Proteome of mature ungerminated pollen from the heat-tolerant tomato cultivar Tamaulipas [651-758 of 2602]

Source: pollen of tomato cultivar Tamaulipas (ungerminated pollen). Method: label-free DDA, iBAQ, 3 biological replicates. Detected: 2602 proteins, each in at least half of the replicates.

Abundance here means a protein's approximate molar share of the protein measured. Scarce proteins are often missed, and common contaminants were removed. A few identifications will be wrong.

| Rank | Id | Protein | Organism | Amount (%) | Seen in |
| --- | --- | --- | --- | --- | --- |
| 651 | CQW23_01435 | Solyc01g110120.3.1 V-type proton ATPase subunit a (AHRD V3.3 *** A0A2G2XNJ6_CAPBA) | Capsicum baccatum | 0.02 | 3/3 |
| 652 | A0A2G3DED7 | Solyc01g006280.3.1 Formate--tetrahydrofolate ligase (AHRD V3.3 *** A0A2G3DED7_CAPCH) |  | 0.02 | 3/3 |
| 653 | VCPK1 | Solyc06g065380.4.1 Calcium-dependent protein kinase (AHRD V3.3 *** Q6EE27_9ROSI) | Vitis labrusca | 0.02 | 3/3 |
| 654 | T459_13287 | Solyc04g080590.4.1 Proteasome subunit alpha type (AHRD V3.3 *** A0A2G2ZSB0_CAPAN) | Capsicum annuum | 0.02 | 3/3 |
| 655 | T459_12003 | Solyc11g013440.2.1 Eukaryotic translation initiation factor 3 subunit F (AHRD V3.3 *** A0A1U8GMA9_CAPAN) | Capsicum annuum | 0.02 | 3/3 |
| 656 | Solyc10g047030.3.1LEXYL1 | Solyc10g047030.3.1 LEXYL1 |  | 0.02 | 3/3 |
| 657 | A0A2G3B3I8 | Solyc12g055930.3.1 UDP-glucose 4-epimerase 4 (AHRD V3.3 *** A0A2G3B3I8_CAPCH) |  | 0.02 | 3/3 |
| 658 | Solyc11g009080.2.1DAHPsynthase.1 | Solyc11g009080.2.1 DAHP synthase.1 |  | 0.02 | 3/3 |
| 659 | A0A1U8DRB7 | Solyc08g015860.3.1 Guanosine nucleotide diphosphate dissociation inhibitor (AHRD V3.3 *** A0A1U8DRB7_CAPAN) | Capsicum annuum | 0.02 | 3/3 |
| 660 | CQW23_24911 | Solyc10g079200.2.1 Mitochondrial carnitine/acylcarnitine carrier-like protein (AHRD V3.3 *** A0A2G2VW73_CAPBA) | Capsicum baccatum | 0.02 | 3/3 |
| 661 | H6VUT0 | Solyc07g062570.3.1 Ubiquitin-conjugating enzyme (AHRD V3.3 *** H6VUT0_9FABA) | Ammopiptanthus mongolicus | 0.02 | 3/3 |
| 662 | A0A200PQG5 | Solyc08g066820.3.1 Choline/Ethanolamine kinase (AHRD V3.3 *** A0A200PQG5_9MAGN),Pfam:PF01633 | Macleaya cordata | 0.02 | 3/3 |
| 663 | T459_23741 | Solyc12g010950.2.1 2-alkenal reductase (NADP(+)-dependent) (AHRD V3.3 *** A0A1U8EE67_CAPAN) | Capsicum annuum | 0.019 | 3/3 |
| 664 | RPA | Solyc06g069180.3.1 Phosphatase 2A regulatory A subunit (AHRD V3.3 *** Q9S7C5_ORYSA) | Oryza sativa | 0.019 | 3/3 |
| 665 | T459_00264 | Solyc08g081250.4.1 Aminopeptidase N (AHRD V3.3 *** A0A2G3ADQ3_CAPAN) | Capsicum annuum | 0.019 | 3/3 |
| 666 | MTG13.11 | Solyc03g097250.4.1 Low-density receptor-like protein (AHRD V3.3 *** Q8H0X5_ARATH) | Arabidopsis thaliana | 0.019 | 3/3 |
| 667 | Solyc05g012570.3.1proteinqua.1 | Solyc05g012570.3.1 protein qua.1 |  | 0.019 | 3/3 |
| 668 | CQW23_10654 | Solyc04g077040.3.1 Xylulose kinase (AHRD V3.3 *** A0A2G2X084_CAPBA) | Capsicum baccatum | 0.019 | 3/3 |
| 669 | T459_13695 | Solyc04g016360.3.1 S-formylglutathione hydrolase (AHRD V3.3 *** A0A2G2ZFA7_CAPAN) | Capsicum annuum | 0.019 | 3/3 |
| 670 | A0A0C5ARN6 | Solyc00g500112.1.1 NADH-ubiquinone oxidoreductase chain 5 (AHRD V3.3 *-* A0A0C5ARN6_HYONI) | Hyoscyamus niger | 0.019 | 3/3 |
| 671 | A0A2I0X0J2 | Solyc06g071880.4.1 60S ribosomal protein L17 (AHRD V3.3 *** A0A2I0X0J2_9ASPA) | Dendrobium catenatum | 0.019 | 3/3 |
| 672 | A0A2G3CZ71 | Solyc03g115380.3.1 UDP-glucose 6-dehydrogenase (AHRD V3.3 *** A0A2G3CZ71_CAPCH) |  | 0.019 | 3/3 |
| 673 | T459_21042 | Solyc07g066610.3.1 Phosphoglycerate kinase (AHRD V3.3 *** A0A2G2Z688_CAPAN) | Capsicum annuum | 0.019 | 3/3 |
| 674 | A0A2G3AAA7 | Solyc04g081090.3.1 V-type proton ATPase proteolipid subunit (AHRD V3.3 *** A0A2G3AAA7_CAPAN) | Capsicum annuum | 0.019 | 3/3 |
| 675 | A6N9A0 | Solyc12g056530.2.1 Fructose-1,6-bisphosphatase (AHRD V3.3 *** A6N9A0_FLALI) | Flaveria linearis | 0.019 | 3/3 |
| 676 | Q10BB4 | Solyc04g082390.3.1 Dolichol-phosphate mannosyltransferase, putative, expressed (AHRD V3.3 *** Q10BB4_ORYSJ) | Oryza sativa | 0.019 | 3/3 |
| 677 | LOC109004156 | Solyc04g079200.3.1 26S proteasome non-ATPase regulatory subunit 14 homolog (AHRD V3.3 *** A0A2I4G2M0_9ROSI) | Juglans regia | 0.019 | 3/3 |
| 678 | T459_11659 | Solyc03g034180.3.1 14-3-3-like protein (AHRD V3.3 *** A0A1U8F4U6_CAPAN) | Capsicum annuum | 0.019 | 3/3 |
| 679 | ATPK1 | Solyc06g008330.2.1 Serine/threonine-protein kinase (AHRD V3.3 *** A0A2I0WHR6_9ASPA) | Dendrobium catenatum | 0.018 | 3/3 |
| 680 | CTI12_AA131760 | Solyc03g083440.4.1 Glutamate synthase (AHRD V3.3 *** A0A2U1PKW7_ARTAN) | Artemisia annua | 0.018 | 3/3 |
| 681 | At4g08230 | Solyc11g013100.2.1 Glycine-rich protein (AHRD V3.3 *** Q8VY68_ARATH) | Arabidopsis thaliana | 0.018 | 3/3 |
| 682 | T459_32734 | Solyc10g079000.1.1 Calcium load-activated calcium channel (AHRD V3.3 *** A0A1U8FBW8_CAPAN) | Capsicum annuum | 0.018 | 3/3 |
| 683 | CQW23_03316 | Solyc02g063490.3.1 Malate dehydrogenase (AHRD V3.3 *** A0A2G2XBH7_CAPBA) | Capsicum baccatum | 0.018 | 3/3 |
| 684 | LOC100826136 | Solyc12g009120.2.1 Ring box protein (AHRD V3.3 *** C3SA59_BRADI) | Brachypodium distachyon | 0.018 | 3/3 |
| 685 | T459_30547 | Solyc12g044900.3.1 Protein ROOT HAIR DEFECTIVE 3 homolog (AHRD V3.3 *** A0A2G2Y8R1_CAPAN) | Capsicum annuum | 0.018 | 3/3 |
| 686 | A0A2W4F7J2 | Solyc10g051350.2.1 NADH-quinone oxidoreductase subunit I (AHRD V3.3 *** A0A2W4F7J2_9RHIZ) | Rhizobium tubonense | 0.018 | 3/3 |
| 687 | T459_27143 | Solyc05g012270.3.1 Argininosuccinate synthase (AHRD V3.3 *** A0A1U8EP46_CAPAN) | Capsicum annuum | 0.018 | 3/3 |
| 688 | Solyc10g085920.3.1UDP-glucuronicaciddeca | Solyc10g085920.3.1 UDP-glucuronic acid decarboxylase.1 |  | 0.018 | 3/3 |
| 689 | A0A0H5QLQ1 | Solyc01g099410.3.1 Histone H2A (AHRD V3.3 *** A0A0H5QLQ1_9EUKA) | Spongospora subterranea | 0.018 | 3/3 |
| 690 | T459_29649 | Solyc11g007720.2.1 Dihydrolipoamide acetyltransferase component of pyruvate dehydrogenase complex (AHRD V3.3 *** A0A1U8F4C0_CAPAN) | Capsicum annuum | 0.018 | 3/3 |
| 691 | T459_17279 | Solyc06g063140.4.1 26S protease regulatory subunit 7 (AHRD V3.3 *** A0A1U8FAJ3_CAPAN) | Capsicum annuum | 0.018 | 3/3 |
| 692 | CTI12_AA026840 | Solyc02g093640.3.1 Very-long-chain 3-oxoacyl-CoA reductase (AHRD V3.3 *** A0A2U1QI70_ARTAN) | Artemisia annua | 0.018 | 3/3 |
| 693 | Solyc10g076360.1.1PR.1 | Solyc10g076360.1.1 PR.1 |  | 0.018 | 3/3 |
| 694 | Solyc02g023970.3.1Obg-likeATPase.1 | Solyc02g023970.3.1 Obg-like ATPase.1 |  | 0.018 | 3/3 |
| 695 | CTI12_AA145540 | Solyc01g110450.3.1 NAD(P)-linked oxidoreductase superfamily protein (AHRD V3.3 *** A0A2U1PJ17_ARTAN) | Artemisia annua | 0.018 | 3/3 |
| 696 | A0A2G3CMH8 | Solyc11g022540.3.1 Transmembrane 9 superfamily member (AHRD V3.3 *** A0A2G3CMH8_CAPCH) |  | 0.018 | 3/3 |
| 697 | CTI12_AA321160 | Solyc06g036350.3.1 NADH-ubiquinone oxidoreductase-related protein (AHRD V3.3 *** A0A2U1N0L6_ARTAN) | Artemisia annua | 0.018 | 3/3 |
| 698 | G5DWW7 | Solyc02g062600.3.1 GAMMA carbonic anhydrase (AHRD V3.3 *** G5DWW7_SILLA) | Silene latifolia | 0.017 | 3/3 |
| 699 | sir | Solyc11g065620.2.1 Sulfite reductase (AHRD V3.3 *** H6WYS2_SOLLC) | Solanum lycopersicum | 0.017 | 3/3 |
| 700 | A0A1S6YG40 | Solyc05g055310.3.1 Heavy metal transport protein (AHRD V3.3 *-* A0A1S6YG40_PHAEQ) | Phalaenopsis equestris | 0.017 | 3/3 |
| 701 | CQW23_22517 | Solyc09g082970.3.1 Pyruvate kinase (AHRD V3.3 *** A0A2G2W137_CAPBA) | Capsicum baccatum | 0.017 | 3/3 |
| 702 | Solyc11g007020.2.1mevalonatedisphosphate | Solyc11g007020.2.1 mevalonate disphosphate decarboxylase |  | 0.017 | 3/3 |
| 703 | Solyc06g075280.3.1vicilin-likeseedstorag | Solyc06g075280.3.1 vicilin-like seed storage protein isoform .1 |  | 0.017 | 3/3 |
| 704 | T459_32411 | Solyc01g103930.3.1 Transmembrane 9 superfamily member (AHRD V3.3 *** A0A2G2Y1V0_CAPAN) | Capsicum annuum | 0.017 | 3/3 |
| 705 | Solyc05g056250.3.1Aspartate--tRNAligase | Solyc05g056250.3.1 Aspartate--tRNA ligase, cytoplasmic (AHRD V3.3 *** A0A2G3ASG7_CAPCH) |  | 0.017 | 3/3 |
| 706 | DL1 | Solyc01g095970.3.1 Dynamin-like protein (AHRD V3.3 *** F4K015_ARATH) | Arabidopsis thaliana | 0.017 | 3/3 |
| 707 | A0A2G2WNX4 | Solyc06g082780.5.1 Calcium uniporter protein 5, mitochondrial (AHRD V3.11 *** tr | Capsicum baccatum | 0.017 | 3/3 |
| 708 | AS | Solyc04g055200.3.1 Asparagine synthetase (AHRD V3.3 *** Q8LJT6_STRHE) | Striga hermonthica | 0.017 | 3/3 |
| 709 | Solyc04g011350.3.12-oxoglutaratedehydrog | Solyc04g011350.3.1 2-oxoglutarate dehydrogenase, .1 |  | 0.017 | 3/3 |
| 710 | A0A2G3CWR7 | Solyc06g036430.3.1 Reticulon-like protein (AHRD V3.3 *** A0A2G3CWR7_CAPCH) |  | 0.017 | 3/3 |
| 711 | LOC100280624 | Solyc12g005080.2.1 Dihydrolipoyllysine-residue succinyltransferase component of 2-oxoglutarate dehydrogenase complex (AHRD V3.3 *** B6TFG5_MAIZE) | Zea mays | 0.017 | 3/3 |
| 712 | A0A2G3CZI1 | Solyc03g118000.1.1 Inositol polyphosphate multikinase (AHRD V3.3 *** A0A2G3CZI1_CAPCH) |  | 0.017 | 3/3 |
| 713 | CTI12_AA143050 | Solyc01g099100.4.1 Long-chain acyl-CoA synthetase 6 (AHRD V3.3 *** A0A2U1MVC5_ARTAN) | Artemisia annua | 0.017 | 3/3 |
| 714 | Solyc10g052510.2.1Isoflavonereductasehom | Solyc10g052510.2.1 Isoflavone reductase homolog (AHRD V3.3 *** IFRH_SOLTU) |  | 0.017 | 3/3 |
| 715 | T459_11380 | Solyc03g031810.3.1 Protein translation factor SUI1-like protein (AHRD V3.3 *** A0A1U8GSI8_CAPAN) | Capsicum annuum | 0.016 | 3/3 |
| 716 | Solyc00g500065.1.1Acetyl-coenzymeAcarbox | Solyc00g500065.1.1 Acetyl-coenzyme A carboxylase carboxyl transferase subunit beta, chloroplastic (AHRD V3.3 *** ACCD_SOLLC) |  | 0.016 | 3/3 |
| 717 | MKP11.4 | Solyc04g014490.1.1 B-cell receptor-associated-like protein (AHRD V3.3 *** Q9FFJ0_ARATH) | Arabidopsis thaliana | 0.016 | 3/3 |
| 718 | T459_07165 | Solyc02g094200.3.1 Nuclear transport factor 2 (AHRD V3.3 *** A0A1U8FRA0_CAPAN) | Capsicum annuum | 0.016 | 3/3 |
| 719 | A0A2H5RZM1 | Solyc12g098150.2.1 Voltage-dependent potassium channel, beta subunit (AHRD V3.3 *** A0A2H5RZM1_RHIID) | Rhizophagus irregularis | 0.016 | 3/3 |
| 720 | SEC1A | Solyc01g091300.3.1 Secretory 1A (AHRD V3.3 *** A0A1P8AMM7_ARATH) | Arabidopsis thaliana | 0.016 | 3/3 |
| 721 | CQW23_05319 | Solyc02g091870.3.1 Tubulin alpha chain (AHRD V3.3 *** A0A2G2XH54_CAPBA) | Capsicum baccatum | 0.016 | 3/3 |
| 722 | At3g19340 | Solyc10g007530.2.1 Aminopeptidase (DUF3754) (AHRD V3.3 *** Q8RWC3_ARATH) | Arabidopsis thaliana | 0.016 | 3/3 |
| 723 | T459_05887 | Solyc02g080630.4.1 Lactoylglutathione lyase (AHRD V3.3 *** A0A1U8FLK7_CAPAN) | Capsicum annuum | 0.016 | 3/3 |
| 724 | Solyc05g052070.3.1smallGTP-bindingprotei | Solyc05g052070.3.1 small GTP-binding protein C |  | 0.016 | 3/3 |
| 725 | MA16_Dca001439 | Solyc02g069750.3.1 Choline/ethanolamine kinase (AHRD V3.3 *** A0A2I0WMF4_9ASPA) | Dendrobium catenatum | 0.016 | 3/3 |
| 726 | Solyc01g094930.3.1CAAXprenylprotease.1 | Solyc01g094930.3.1 CAAX prenyl protease.1 |  | 0.016 | 3/3 |
| 727 | A0A2G3AV54 | Solyc11g008380.3.1 Glycerol-3-phosphate dehydrogenase (AHRD V3.3 *** A0A2G3AV54_CAPCH) |  | 0.016 | 3/3 |
| 728 | A0A2G3AY59 | Solyc06g060850.3.1 Ubiquitin carboxyl-terminal hydrolase (AHRD V3.3 *** A0A2G3AY59_CAPCH) |  | 0.016 | 3/3 |
| 729 | LC_TR11498_c0_g1_i1_g.40365 | Solyc05g050990.1.1 UDP-glucuronate 4-epimerase 4 (AHRD V3.3 *** A0A1J3F7T2_NOCCA) | Noccaea caerulescens | 0.016 | 3/3 |
| 730 | RD2 | Solyc01g109710.3.1 Adenine nucleotide alpha hydrolases-like superfamily protein (AHRD V3.3 *** Q9SIJ8_ARATH) | Arabidopsis thaliana | 0.016 | 3/3 |
| 731 | BVC80_9095g150 | Solyc08g076920.3.1 Arf GTPase activating protein (AHRD V3.3 *** A0A200PXM2_9MAGN) | Macleaya cordata | 0.016 | 3/3 |
| 732 | TorRG33x02_172860 | Solyc10g079400.3.1 Villin (AHRD V3.3 *** A0A2P5EN25_TREOI) | Trema orientale | 0.016 | 3/3 |
| 733 | T459_26128 | Solyc10g083720.3.1 Pyruvate kinase (AHRD V3.3 *** A0A1U8EAH7_CAPAN) | Capsicum annuum | 0.016 | 3/3 |
| 734 | CTI12_AA249790 | Solyc01g009600.5.1 S-adenosyl-L-methionine-dependent methyltransferases superfamily protein (AHRD V3.11 *** tr | Artemisia annua | 0.016 | 3/3 |
| 735 | Solyc11g007940.2.1ProteinBT.1 | Solyc11g007940.2.1 Protein BT.1 |  | 0.015 | 3/3 |
| 736 | A0A2G2YLL8 | Solyc10g086040.2.1 Mitochondrial import inner membrane translocase subunit TIM14 (AHRD V3.3 *** A0A2G2YLL8_CAPAN) | Capsicum annuum | 0.015 | 3/3 |
| 737 | Solyc11g069000.2.1T-complexprotein.1 | Solyc11g069000.2.1 T-complex protein.1 |  | 0.015 | 3/3 |
| 738 | A0A2U1KRH4 | Solyc07g053690.3.1 Nucleic acid-binding, OB-fold (AHRD V3.3 *** A0A2U1KRH4_ARTAN) | Artemisia annua | 0.015 | 3/3 |
| 739 | T459_26413 | Solyc10g080970.2.1 Bifunctional protein FolD 2 (AHRD V3.3 *** A0A1U8EB53_CAPAN) | Capsicum annuum | 0.015 | 3/3 |
| 740 | CQW23_05449 | Solyc02g089070.3.1 Eukaryotic translation initiation factor 3 subunit M (AHRD V3.3 *** A0A2G2XHI4_CAPBA) | Capsicum baccatum | 0.015 | 3/3 |
| 741 | Solyc06g063130.3.1K+-H+exchange-likeprot | Solyc06g063130.3.1 K+-H+ exchange-like protein (AHRD V3.3 *** AT1G53760.1) |  | 0.015 | 3/3 |
| 742 | A0A1U8FNY1 | Solyc02g092270.3.1 NADH dehydrogenase [ubiquinone] iron-sulfur protein 4, mitochondrial (AHRD V3.3 *** A0A1U8FNY1_CAPAN) | Capsicum annuum | 0.015 | 3/3 |
| 743 | CTI12_AA421540 | Solyc11g017070.2.1 Eukaryotic translation initiation factor 3 subunit I (AHRD V3.3 *** A0A2U1LM52_ARTAN) | Artemisia annua | 0.015 | 3/3 |
| 744 | Solyc04g070980.4.1cycloartenolsynthase1 | Solyc04g070980.4.1 cycloartenol synthase 1 |  | 0.015 | 3/3 |
| 745 | A0A2G3CCB5 | Solyc06g083190.4.1 Peptidylprolyl isomerase (AHRD V3.3 *** A0A2G3CCB5_CAPCH) |  | 0.015 | 3/3 |
| 746 | T459_32629 | Solyc03g098600.3.1 Dolichyl-diphosphooligosaccharide--protein glycosyltransferase subunit STT3 (AHRD V3.3 *** A0A2G2Y1B2_CAPAN) | Capsicum annuum | 0.015 | 3/3 |
| 747 | T459_34120 | Solyc01g099860.3.1 Serine/threonine-protein phosphatase (AHRD V3.3 *** A0A1U8DUK9_CAPAN) | Capsicum annuum | 0.015 | 3/3 |
| 748 | GLOIN_2v1743370 | Solyc01g099890.3.1 Translation machinery-associated protein 20 (AHRD V3.3 *** U9U144_RHIID) | Rhizophagus irregularis | 0.015 | 3/3 |
| 749 | L195_g011490 | Solyc05g006080.1.1 Oligosaccharyltransferase complex subunit OSTC-like (AHRD V3.3 *** A0A2K3PHN5_TRIPR) | Trifolium pratense | 0.015 | 2/3 |
| 750 | CEY00_Acc06377 | Solyc01g011040.3.1 Leucine-rich repeat receptor-like protein kinase (AHRD V3.3 *** A0A2R6RFK8_ACTCH) | Actinidia chinensis | 0.015 | 3/3 |
| 751 | T459_18299 | Solyc06g076640.3.1 Tubulin beta chain (AHRD V3.3 *** A0A1U8H9E6_CAPAN) | Capsicum annuum | 0.015 | 3/3 |
| 752 | Solyc03g118040.3.1calnexin | Solyc03g118040.3.1 calnexin |  | 0.015 | 3/3 |
| 753 | CTI12_AA264270 | Solyc06g008530.4.1 Myosin family protein (AHRD V3.11 *** tr | Artemisia annua | 0.015 | 3/3 |
| 754 | CQW23_10165 | Solyc01g073690.2.1 V-type proton ATPase subunit D (AHRD V3.3 *** A0A2G2WYU9_CAPBA) | Capsicum baccatum | 0.015 | 3/3 |
| 755 | Solyc10g080710.2.1asparaginyl-tRNAsynthe | Solyc10g080710.2.1 asparaginyl-tRNA synthetase |  | 0.015 | 3/3 |
| 756 | SPS2 | Solyc09g092130.3.1 Sucrose phosphate synthase (AHRD V3.3 *** A0A0B5L7E2_LILDA) | Lilium davidii | 0.014 | 3/3 |
| 757 | Solyc08g079170.3.1Hsp70-Hsp90organizingp | Solyc08g079170.3.1 Hsp70-Hsp90 organizing protein.1 |  | 0.014 | 3/3 |
| 758 | Solyc06g076510.3.1Phosphoserinephosphata | Solyc06g076510.3.1 Phosphoserine phosphatase, chloroplastic (AHRD V3.3 *** A0A2G3CBM8_CAPCH),Pfam:PF00702 |  | 0.014 | 3/3 |